At4g23670, Bet v I/Major latex protein domain-containing protein, Arabidopsis thaliana

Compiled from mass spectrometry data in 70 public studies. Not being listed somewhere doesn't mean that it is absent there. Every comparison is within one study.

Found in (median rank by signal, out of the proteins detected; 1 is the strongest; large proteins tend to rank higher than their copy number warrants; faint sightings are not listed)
* leaf epidermis: rank 9 of 3700 (1 study)
* leaf epidermis (Arabidopsis thaliana with Fusarium graminearum): rank 19 of 3600 (1 study)
* rosette: rank 65 of 2500 (5 studies, 48 to 320)
* whole plant: rank 120 of 4600 (5 studies, 55 to 690)
* seedling: rank 160 of 3800 (19 studies, middle half 73 to 240)
* shoot: rank 210 of 4800 (4 studies, 150 to 300)
* leaf: rank 190 of 2100 (15 studies, middle half 76 to 230)
* leaf trichomes: rank 130 of 940 (1 study)
* root: rank 480 of 6600 (5 studies, 140 to 660)
* seedling (Arabidopsis thaliana with Actinacidiphila cocklensis): rank 370 of 2400 (1 study)
* seedling (Arabidopsis thaliana with Actinacidiphila bryophytorum): rank 450 of 2400 (1 study)
* cultured cells: rank 1100 of 4700 (2 studies, 510 to 1600)
* dry seed: rank 1300 of 2800 (1 study)
* mature pollen: rank 2000 of 3700 (1 study)
* seed: rank 4300 of 7800 (1 study)

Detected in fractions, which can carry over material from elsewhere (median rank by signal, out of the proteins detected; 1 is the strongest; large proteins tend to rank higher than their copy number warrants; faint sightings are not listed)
* hypocotyl, cytosol: rank 15 of 2900 (1 study)
* cotyledon, soluble fraction: rank 68 of 1800 (1 study)
* leaf, membranes: rank 93 of 2600 (1 study)
* leaf, apoplastic fluid: rank 93 of 1300 (1 study)
* hypocotyl, membranes: rank 140 of 910 (1 study)
* seedling, heat-stable proteome: rank 120 of 650 (1 study)
* leaf, Golgi apparatus: rank 180 of 730 (1 study)
* rosette, apoplast: rank 190 of 780 (1 study)
* root, plasma membrane: rank 1400 of 4800 (1 study)

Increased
* 48 h vs 26 h after imbibition [seeds of Arabidopsis thaliana Col-0]: 15× (n=3)
* 72 h vs 48 h after imbibition [seeds of Arabidopsis thaliana Col-0]: 18× (n=3)
* 24 h white light vs 0 h (etiolated) [whole seedlings of Arabidopsis thaliana Col-0 grown 3 days in the dark]: 2.2× (n=3)
* 48 h white light vs 0 h (etiolated) [whole seedlings of Arabidopsis thaliana Col-0 grown 3 days in the dark]: 2.3× (n=3)
* 72 h white light vs 0 h (etiolated) [whole seedlings of Arabidopsis thaliana Col-0 grown 3 days in the dark]: 2.5× (n=3)
* 96 h white light vs 0 h (etiolated) [whole seedlings of Arabidopsis thaliana Col-0 grown 3 days in the dark]: 2.4× (n=3)
* 150 mM NaCl for 2 days vs untreated, in Col-0 [seedlings of Arabidopsis thaliana Col-0]: 1.8× (n=3)
* lincomycin vs untreated, in Col-0 [6-day-old Arabidopsis thaliana Col-0 seedlings]: 3× (n=3)
* lincomycin vs untreated, in gun1-102 mutant [6-day-old Arabidopsis thaliana gun1-102 mutant seedlings]: 2.2× (n=3)

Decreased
* ciaf1-1 mutant vs wild type Col-0 [leaves of mature rosette of Arabidopsis thaliana]: 1.4× (n=2)
* amiNAA10 knockdown vs wild type [leaves of Arabidopsis thaliana]: 2.2× (n=3)
* pNHP1 line vs wild type [leaves of 28-day-old Arabidopsis thaliana plants]: 3.3× (n=3)
* pNHP2 line vs wild type [leaves of 28-day-old Arabidopsis thaliana plants]: 2.6× (n=3)
* proUBQ10::sfGFP-MfnG (OMY-producing) vs wild type [roots of 14-day-old Arabidopsis thaliana seedlings grown on MS Gelzan plates]: 1.8× (n=3)
* cold acclimation vs non-acclimated [apoplastic cell wall-associated proteins extracted with CaCl2 from rosettes of Arabidopsis thaliana accession Col-0]: 2.1× (n=4)
* var1-1 mutant vs wild type, at 22 °C [whole Arabidopsis thaliana plants]: 1.6× (n=3)
* var1-1 mutant vs wild type, under cold stress at 12 °C [whole Arabidopsis thaliana plants]: 2.2× (n=3)

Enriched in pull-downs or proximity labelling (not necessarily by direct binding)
* SPL-GFP anti-GFP pull-down vs input [anti-GFP pull-downs from nuclear extracts of induced inflorescences of Arabidopsis thaliana pSPL:SPL-GFP pAP1:AP1-GR ap1 cal plants at 9 days after induction vs nuclear extracts of induced inflorescences of Arabidopsis thaliana pSPL:SPL-GFP pAP1:AP1-GR ap1 cal plants at 9 days after induction]: 22× (n=4)
* FLAG-tagged wild-type HSP70-1 pull-down vs untagged control [anti-FLAG pull-downs from roots of Arabidopsis thaliana fei1fei2 seedlings]: 2.2× (n=6)
* GBPL3-TurboID-3HA pull-down vs wild-type control pull-down [streptavidin pull-downs from biotin-treated 7-day-old Arabidopsis thaliana seedlings]: 2.9× (n=2)
* TurboID-ROP6 pull-down vs TurboID-YFP alone, both mock-treated [streptavidin pull-downs from 7-day-old Arabidopsis thaliana seedlings expressing TurboID-Venus-ROP6 vs streptavidin pull-downs from 7-day-old Arabidopsis thaliana seedlings expressing TurboID-YFP]: 15× (n=3)

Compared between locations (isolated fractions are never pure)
* purified trichomes vs trichome-depleted leaf [Arabidopsis thaliana]: 4× lower (n=4)

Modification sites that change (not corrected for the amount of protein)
* K14 ubiquitination (K-ε-GG) (AT4G23670): dexamethasone (10 µM, 6 h, VND7 induction) vs mock, in VND7-VP16-GR line [10-day-old Arabidopsis thaliana seedlings]: 1.5× lower (n=4)
* K65 ubiquitination (K-ε-GG) (AT4G23670): dexamethasone (10 µM, 6 h, VND7 induction) vs mock, in VND7-VP16-GR line [10-day-old Arabidopsis thaliana seedlings]: 1.5× lower (n=4)